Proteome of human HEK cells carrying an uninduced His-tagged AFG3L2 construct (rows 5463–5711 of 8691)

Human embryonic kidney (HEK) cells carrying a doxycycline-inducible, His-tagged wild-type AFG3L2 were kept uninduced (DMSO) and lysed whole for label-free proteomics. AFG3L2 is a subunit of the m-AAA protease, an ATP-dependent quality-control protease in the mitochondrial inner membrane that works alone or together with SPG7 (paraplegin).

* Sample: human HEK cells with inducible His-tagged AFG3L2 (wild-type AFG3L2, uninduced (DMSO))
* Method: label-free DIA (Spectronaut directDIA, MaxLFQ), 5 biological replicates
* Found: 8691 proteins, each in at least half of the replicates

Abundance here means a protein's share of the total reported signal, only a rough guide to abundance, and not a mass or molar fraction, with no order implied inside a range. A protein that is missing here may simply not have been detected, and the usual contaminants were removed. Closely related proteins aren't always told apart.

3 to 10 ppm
gene	protein_id	name
AAR2	Q9Y312	Protein AAR2 homolog
ABCC5	O15440	ATP-binding cassette sub-family C member 5
ACADL	P28330	Long-chain specific acyl-CoA dehydrogenase, mitochondrial
ACAT2	Q9BWD1	Acetyl-CoA acetyltransferase, cytosolic
ACSF2	Q96CM8	Medium-chain acyl-CoA ligase ACSF2, mitochondrial
ADCK2	Q7Z695	Uncharacterized aarF domain-containing protein kinase 2
ADGRE5	P48960	Adhesion G protein-coupled receptor E5
ALKBH1	Q13686	Nucleic acid dioxygenase ALKBH1
ALX4	Q9H161	Homeobox protein aristaless-like 4
ANKRD11	Q6UB99	Ankyrin repeat domain-containing protein 11
ANKS3	Q6ZW76	Ankyrin repeat and SAM domain-containing protein 3
APEX2	Q9UBZ4	DNA-(apurinic or apyrimidinic site) endonuclease 2
APPBP2	Q92624	Amyloid protein-binding protein 2
ARF1	P84077	ADP-ribosylation factor 1
ARHGAP11A	Q6P4F7	Rho GTPase-activating protein 11A
ARHGAP26	Q9UNA1	Rho GTPase-activating protein 26
ATP11A	P98196	Phospholipid-transporting ATPase IH
ATP9A	O75110	Probable phospholipid-transporting ATPase IIA
BAG4	O95429	BAG family molecular chaperone regulator 4
BBS2	Q9BXC9	BBSome complex member BBS2
BLOC1S5	Q8TDH9	Biogenesis of lysosome-related organelles complex 1 subunit 5
BNIP2	Q12982	BCL2/adenovirus E1B 19 kDa protein-interacting protein 2
BRWD1	Q9NSI6	Bromodomain and WD repeat-containing protein 1
C11orf68	Q9H3H3	UPF0696 protein C11orf68
C1orf159	Q96HA4	Uncharacterized protein C1orf159
CACUL1	Q86Y37	CDK2-associated and cullin domain-containing protein 1
CAPN15	O75808	Calpain-15
CASP7	P55210	Caspase-7
CASZ1	Q86V15	Zinc finger protein castor homolog 1
CCDC117	Q8IWD4	Coiled-coil domain-containing protein 117
CCNE1	P24864	G1/S-specific cyclin-E1
CDC7	O00311	Cell division cycle 7-related protein kinase
CDCA5	Q96FF9	Sororin
CELSR2	Q9HCU4	Cadherin EGF LAG seven-pass G-type receptor 2
CFAP410	O43822	Cilia- and flagella-associated protein 410
CFAP97	Q9P2B7	Cilia- and flagella-associated protein 97
CHTF18	Q8WVB6	Chromosome transmission fidelity protein 18 homolog
CIBAR1	A1XBS5	CBY1-interacting BAR domain-containing protein 1
CIRBP	Q14011	Cold-inducible RNA-binding protein
CLASRP	Q8N2M8	CLK4-associating serine/arginine rich protein
CNNM2	Q9H8M5	Metal transporter CNNM2
COMMD8	Q9NX08	COMM domain-containing protein 8
COPRS	Q9NQ92	Coordinator of PRMT5 and differentiation stimulator
CPEB4	Q17RY0	Cytoplasmic polyadenylation element-binding protein 4
CPNE2	Q96FN4	Copine-2
CPS1	P31327	Carbamoyl-phosphate synthase [ammonia], mitochondrial
DAPK1	P53355	Death-associated protein kinase 1
DCUN1D1	Q96GG9	DCN1-like protein 1
DENND11	A4D1U4	DENN domain-containing protein 11
DENR	O43583	Density-regulated protein
DIP2A	Q14689	Disco-interacting protein 2 homolog A
DIS3L2	Q8IYB7	DIS3-like exonuclease 2
DMD	P11532	Dystrophin
DNTTIP1	Q9H147	Deoxynucleotidyltransferase terminal-interacting protein 1
DTX3	Q8N9I9	Probable E3 ubiquitin-protein ligase DTX3
DYNC2I1	Q8WVS4	Cytoplasmic dynein 2 intermediate chain 1
DZIP1L	Q8IYY4	Cilium assembly protein DZIP1L
EAPP	Q56P03	E2F-associated phosphoprotein
EEF1AKMT4/EEF1AKMT4-ECE2	P0DPD7	EEF1A lysine methyltransferase 4
EFCAB14	O75071	EF-hand calcium-binding domain-containing protein 14
EFNB3	Q15768	Ephrin-B3
EME1	Q96AY2	Structure-specific endonuclease subunit EME1
EML2	O95834	Echinoderm microtubule-associated protein-like 2
EML3	Q32P44	Echinoderm microtubule-associated protein-like 3
EPC2	Q52LR7	Enhancer of polycomb homolog 2
ERICH5	Q6P6B1	Glutamate-rich protein 5
EXT2	Q93063	Exostosin-2
F8A1	P23610	40-kDa huntingtin-associated protein
FAAH	O00519	Fatty-acid amide hydrolase 1
FAAP100	Q0VG06	Fanconi anemia core complex-associated protein 100
FAM193A	P78312	Protein FAM193A
FAM193B	Q96PV7	Protein FAM193B
FASTKD1	Q53R41	FAST kinase domain-containing protein 1, mitochondrial
FBXL3	Q9UKT7	F-box/LRR-repeat protein 3
FBXO17	Q96EF6	F-box only protein 17
FBXO21	O94952	F-box only protein 21
FGD4	Q96M96	FYVE, RhoGEF and PH domain-containing protein 4
FGFR1OP2	Q9NVK5	FGFR1 oncogene partner 2
FKBP14	Q9NWM8	Peptidyl-prolyl cis-trans isomerase FKBP14
FKBPL	Q9UIM3	FK506-binding protein-like
FMN2	Q9NZ56	Formin-2
FN3KRP	Q9HA64	Ketosamine-3-kinase
FREM2	Q5SZK8	FRAS1-related extracellular matrix protein 2
GDAP2	Q9NXN4	Ganglioside-induced differentiation-associated protein 2
GFER	P55789	FAD-linked sulfhydryl oxidase ALR
GFOD1	Q9NXC2	Glucose-fructose oxidoreductase domain-containing protein 1
GFPT2	O94808	Glutamine--fructose-6-phosphate aminotransferase [isomerizing] 2
GGPS1	O95749	Geranylgeranyl pyrophosphate synthase
GLI3	P10071	Transcriptional activator GLI3
GRHPR	Q9UBQ7	Glyoxylate reductase/hydroxypyruvate reductase
GTF2A1	P52655	Transcription initiation factor IIA subunit 1
HCN4	Q9Y3Q4	Potassium/sodium hyperpolarization-activated cyclic nucleotide-gated channel 4
HERPUD1	Q15011	Homocysteine-responsive endoplasmic reticulum-resident ubiquitin-like domain member 1 protein
HINT3	Q9NQE9	Adenosine 5'-monophosphoramidase HINT3
HJURP	Q8NCD3	Holliday junction recognition protein
HMG20B	Q9P0W2	SWI/SNF-related matrix-associated actin-dependent regulator of chromatin subfamily E member 1-related
HOMEZ	Q8IX15	Homeobox and leucine zipper protein Homez
HPS3	Q969F9	BLOC-2 complex member HPS3
IAH1	Q2TAA2	Isoamyl acetate-hydrolyzing esterase 1 homolog
ICOSLG	O75144	ICOS ligand
IFT22	Q9H7X7	Intraflagellar transport protein 22 homolog
IRAK4	Q9NWZ3	Interleukin-1 receptor-associated kinase 4
IREB2	P48200	Iron-responsive element-binding protein 2
ISCU	Q9H1K1	Iron-sulfur cluster assembly enzyme ISCU
ITM2C	Q9NQX7	Integral membrane protein 2C
KIAA1143	Q96AT1	Uncharacterized protein KIAA1143
LDAH	Q9H6V9	Lipid droplet-associated hydrolase
LIN7A	O14910	Protein lin-7 homolog A
LPIN1	Q14693	Phosphatidate phosphatase LPIN1
LRP6	O75581	Low-density lipoprotein receptor-related protein 6
LRRC8D	Q7L1W4	Volume-regulated anion channel subunit LRRC8D
LYSMD1	Q96S90	LysM and putative peptidoglycan-binding domain-containing protein 1
MADD	Q8WXG6	MAP kinase-activating death domain protein
MAST2	Q6P0Q8	Microtubule-associated serine/threonine-protein kinase 2
MED13	Q9UHV7	Mediator of RNA polymerase II transcription subunit 13
MEIS1	O00470	Homeobox protein Meis1
MERTK	Q12866	Tyrosine-protein kinase Mer
MESD	Q14696	LRP chaperone MESD
MIDEAS	Q6PJG2	Mitotic deacetylase-associated SANT domain protein
MIER3	Q7Z3K6	Mesoderm induction early response protein 3
MIGA2	Q7L4E1	Mitoguardin 2
MKRN1	Q9UHC7	E3 ubiquitin-protein ligase makorin-1
MLST8	Q9BVC4	Target of rapamycin complex subunit LST8
MMADHC	Q9H3L0	Cobalamin trafficking protein CblD
MMGT1	Q8N4V1	ER membrane protein complex subunit 5
MRPS18A	Q9NVS2	Large ribosomal subunit protein mL66
MSANTD2	Q6P1R3	Myb/SANT-like DNA-binding domain-containing protein 2
MTRF1	O75570	Peptide chain release factor 1, mitochondrial
NADK	O95544	NAD kinase
NADSYN1	Q6IA69	Glutamine-dependent NAD(+) synthetase
NAPRT	Q6XQN6	Nicotinate phosphoribosyltransferase
NDST1	P52848	Bifunctional heparan sulfate N-deacetylase/N-sulfotransferase 1
NDUFAF5	Q5TEU4	Arginine-hydroxylase NDUFAF5, mitochondrial
NEK4	P51957	Serine/threonine-protein kinase Nek4
NEPRO	Q6NW34	Nucleolus and neural progenitor protein
NID2	Q14112	Nidogen-2
NIP7	Q9Y221	60S ribosome subunit biogenesis protein NIP7 homolog
NKIRAS1	Q9NYS0	NF-kappa-B inhibitor-interacting Ras-like protein 1
NMI	Q13287	N-myc-interactor
NPHP3	Q7Z494	Nephrocystin-3
NRP1	O14786	Neuropilin-1
NRP2	O60462	Neuropilin-2
NUB1	Q9Y5A7	NEDD8 ultimate buster 1
NUDT10	Q8NFP7	Diphosphoinositol polyphosphate phosphohydrolase 3-alpha
NUDT14	O95848	Uridine diphosphate glucose pyrophosphatase NUDT14
OSTM1	Q86WC4	Osteopetrosis-associated transmembrane protein 1
OXNAD1	Q96HP4	Oxidoreductase NAD-binding domain-containing protein 1
PABIR2	Q7Z309	PABIR family member 2
PARP12	Q9H0J9	Protein mono-ADP-ribosyltransferase PARP12
PATZ1	Q9HBE1	POZ-, AT hook-, and zinc finger-containing protein 1
PCMTD2	Q9NV79	Protein-L-isoaspartate O-methyltransferase domain-containing protein 2
PHLDB2	Q86SQ0	Pleckstrin homology-like domain family B member 2
PITPNC1	Q9UKF7	Cytoplasmic phosphatidylinositol transfer protein 1
PLEKHA3	Q9HB20	Pleckstrin homology domain-containing family A member 3
POFUT2	Q9Y2G5	GDP-fucose protein O-fucosyltransferase 2
POLE4	Q9NR33	DNA polymerase epsilon subunit 4
PRDM10	Q9NQV6	PR domain zinc finger protein 10
PRKAG2	Q9UGJ0	5'-AMP-activated protein kinase subunit gamma-2
PRKCH	P24723	Protein kinase C eta type
PRMT9	Q6P2P2	Protein arginine N-methyltransferase 9
PSMA7	O14818	Proteasome subunit alpha type-7
PTEN	P60484	Phosphatidylinositol 3,4,5-trisphosphate 3-phosphatase and dual-specificity protein phosphatase PTEN
PTGR3	Q8N4Q0	Prostaglandin reductase 3
QSOX1	O00391	Sulfhydryl oxidase 1
RAB11FIP5	Q9BXF6	Rab11 family-interacting protein 5
RANBP17	Q9H2T7	Ran-binding protein 17
RBM41	Q96IZ5	RNA-binding protein 41
RCAN1	P53805	Calcipressin-1
REEP1	Q9H902	Receptor expression-enhancing protein 1
REPIN1	Q9BWE0	DNA-binding protein REPIN1
RHOBTB3	O94955	Rho-related BTB domain-containing protein 3
RMI2	Q96E14	RecQ-mediated genome instability protein 2
RNASEH1	O60930	Ribonuclease H1
RNF169	Q8NCN4	E3 ubiquitin-protein ligase RNF169
RNF220	Q5VTB9	E3 ubiquitin-protein ligase RNF220
RPP40	O75818	Ribonuclease P protein subunit p40
RTCA	O00442	RNA 3'-terminal phosphate cyclase
SEC14L1	Q92503	SEC14-like protein 1
SEC14L2	O76054	SEC14-like protein 2
SFMBT2	Q5VUG0	Scm-like with four MBT domains protein 2
SH2B1	Q9NRF2	SH2B adapter protein 1
SH2D4A	Q9H788	SH2 domain-containing protein 4A
SH3RF1	Q7Z6J0	E3 ubiquitin-protein ligase SH3RF1
SIPA1L2	Q9P2F8	Signal-induced proliferation-associated 1-like protein 2
SLC12A9	Q9BXP2	Solute carrier family 12 member 9
SLC26A2	P50443	Sulfate transporter
SLC46A1	Q96NT5	Proton-coupled folate transporter
SMAD4	Q13485	Mothers against decapentaplegic homolog 4
SNTB1	Q13884	Beta-1-syntrophin
SNX25	Q9H3E2	Sorting nexin-25
SORBS2	O94875	Sorbin and SH3 domain-containing protein 2
SPOP	O43791	Speckle-type POZ protein
STARD10	Q9Y365	START domain-containing protein 10
STK33	Q9BYT3	Serine/threonine-protein kinase 33
STX12	Q86Y82	Syntaxin-12
STX3	Q13277	Syntaxin-3
STXBP5	Q5T5C0	Syntaxin-binding protein 5
SURF2	Q15527	Surfeit locus protein 2
TAMM41	Q96BW9	Phosphatidate cytidylyltransferase, mitochondrial
TCP11L2	Q8N4U5	T-complex protein 11-like protein 2
TEAD4	Q15561	Transcriptional enhancer factor TEF-3
TEX2	Q8IWB9	Testis-expressed protein 2
THYN1	Q9P016	Thymocyte nuclear protein 1
TIGD5	Q53EQ6	Tigger transposable element-derived protein 5
TIMM17B	O60830	Mitochondrial import inner membrane translocase subunit Tim17-B
TMEM161B	Q8NDZ6	Transmembrane protein 161B
TMEM168	Q9H0V1	Transmembrane protein 168
TMEM192	Q8IY95	Transmembrane protein 192
TMUB1	Q9BVT8	Transmembrane and ubiquitin-like domain-containing protein 1
TNRC18	O15417	Trinucleotide repeat-containing gene 18 protein
TOB1	P50616	Protein Tob1
TPGS1	Q6ZTW0	Tubulin polyglutamylase complex subunit 1
TRAF3	Q13114	TNF receptor-associated factor 3
TRIM45	Q9H8W5	E3 ubiquitin-protein ligase TRIM45
TRIM47	Q96LD4	E3 ubiquitin-protein ligase TRIM47
TRMT61A	Q96FX7	tRNA (adenine(58)-N(1))-methyltransferase catalytic subunit TRMT61A
TTPAL	Q9BTX7	Alpha-tocopherol transfer protein-like
TUBE1	Q9UJT0	Tubulin epsilon chain
TUSC3	Q13454	Dolichyl-diphosphooligosaccharide--protein glycosyltransferase subunit TUSC3
UBE3D	Q7Z6J8	E3 ubiquitin-protein ligase E3D
UBP1	Q9NZI7	Upstream-binding protein 1
USP54	Q70EL1	Ubiquitin carboxyl-terminal hydrolase 54
VPS37B	Q9H9H4	Vacuolar protein sorting-associated protein 37B
VRK2	Q86Y07	Serine/threonine-protein kinase VRK2
WASHC3	Q9Y3C0	WASH complex subunit 3
WDR35	Q9P2L0	WD repeat-containing protein 35
WDR37	Q9Y2I8	WD repeat-containing protein 37
WDR47	O94967	WD repeat-containing protein 47
WDR76	Q9H967	WD repeat-containing protein 76
ZBTB9	Q96C00	Zinc finger and BTB domain-containing protein 9
ZC3HC1	Q86WB0	Zinc finger C3HC-type protein 1
ZCCHC24	Q8N2G6	Zinc finger CCHC domain-containing protein 24
ZER1	Q7Z7L7	Protein zer-1 homolog
ZFP30	Q9Y2G7	Zinc finger protein 30 homolog
ZFPL1	O95159	Zinc finger protein-like 1
ZFYVE27	Q5T4F4	Protrudin
ZMAT5	Q9UDW3	Zinc finger matrin-type protein 5
ZMIZ2	Q8NF64	Zinc finger MIZ domain-containing protein 2
ZMYM1	Q5SVZ6	Zinc finger MYM-type protein 1
ZNF106	Q9H2Y7	Zinc finger protein 106
ZNF124	Q15973	Zinc finger protein 124
ZNF148	Q9UQR1	Zinc finger protein 148
ZNF227	Q86WZ6	Zinc finger protein 227
ZNF516	Q92618	Zinc finger protein 516
ZNF652	Q9Y2D9	Zinc finger protein 652
ZNF829	Q3KNS6	Zinc finger protein 829
ZNF830	Q96NB3	Zinc finger protein 830
ZNFX1	Q9P2E3	NFX1-type zinc finger-containing protein 1
ZSCAN25	Q6NSZ9	Zinc finger and SCAN domain-containing protein 25